PC O-38:3

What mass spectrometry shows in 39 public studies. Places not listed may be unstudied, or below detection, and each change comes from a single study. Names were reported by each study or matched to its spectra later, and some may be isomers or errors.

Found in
* blood serum (Homo sapiens)  5 studies
* liver (Mus musculus)  5 studies
* blood serum (Mus musculus)  3 studies
* blood serum (Rattus norvegicus)  3 studies
* blood plasma (Homo sapiens)  2 studies
* C2C12 cells (Mus musculus)  2 studies
* brain (Mus musculus)  2 studies
* blood plasma (Mus musculus)  2 studies
* blood serum (Bos taurus)  1 study
* skeletal muscle (Danio rerio)  1 study
* whole body (Haemonchus contortus)  1 study
* HEK293 cells (Homo sapiens)  1 study
* melanoma xenograft tumor (Homo sapiens with Mus musculus)  1 study
* 22Rv1 cells (Homo sapiens)  1 study
* induced pluripotent stem cells (Homo sapiens)  1 study
* pluripotent stem cells (Homo sapiens)  1 study
* brain organoids (Homo sapiens)  1 study
* HepG2 cells (Homo sapiens)  1 study
* prostate cell lines (Homo sapiens)  1 study
* superior frontal white matter (Homo sapiens)  1 study
* superior parietal white matter (Homo sapiens)  1 study
* feces (Homo sapiens)  1 study
* MIA PaCa-2 cells (Homo sapiens)  1 study
* testis (Mus musculus)  1 study
* entorhinal cortex (Mus musculus)  1 study
* primary visual cortex (Mus musculus)  1 study
* cortical neurons (Mus musculus)  1 study
* spinal cord (Mus musculus)  1 study
* heart (Mus musculus)  1 study
* lung (Mus musculus)  1 study
* mPDAC1 cells (Mus musculus)  1 study
* pancreatic cancer cells (Mus musculus)  1 study
* cerebral cortex (Mus musculus)  1 study
* blood serum (Oncorhynchus mykiss)  1 study
* blood plasma (Rattus norvegicus)  1 study
* hippocampus (Rattus norvegicus)  1 study
* lung (Rattus norvegicus)  1 study

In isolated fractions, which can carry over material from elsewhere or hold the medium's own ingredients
* corpus luteum, lipid droplets (Bos taurus)  1 study
* endometrial mesenchymal stem cells, culture medium (Homo sapiens)  1 study
* blood plasma, HDL (Homo sapiens)  1 study

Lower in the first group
* Cre-positive (Myrf loss) vs Cre-negative, 12 weeks after tamoxifen, in brain of Plp1-iCKO-Myrf mice: 2-fold (n=5)
* Cre-positive (Myrf loss) vs Cre-negative, 18 weeks after tamoxifen, in brain of Plp1-iCKO-Myrf mice: 1.9-fold (n=6)
* Sob-AM2 chow vs control chow in Cre-positive mice, 12 weeks after tamoxifen, in brain of Plp1-iCKO-Myrf mice: 2.3-fold (n=8)
* high fat diet vs control diet, in CHCHD10 S55L heterozygous mice, in heart of 75-day-old mice: 2.4-fold (n=8)
* macrophage Hif1a knockout vs wild type, maternal high-fat diet and control diet for offspring, in liver of adult male C57BL/6 mice: 2.9-fold (n=5)
* Cre-positive (Myrf loss) vs Cre-negative, 12 weeks after tamoxifen, in spinal cord of Plp1-iCKO-Myrf mice: 2.6-fold (n=5)
* Cre-positive (Myrf loss) vs Cre-negative, 18 weeks after tamoxifen, in spinal cord of Plp1-iCKO-Myrf mice: 7.2-fold (n=8)
* Cre-positive (Myrf loss) vs Cre-negative, 24 weeks after tamoxifen, in spinal cord of Plp1-iCKO-Myrf mice: 5.2-fold (n=3)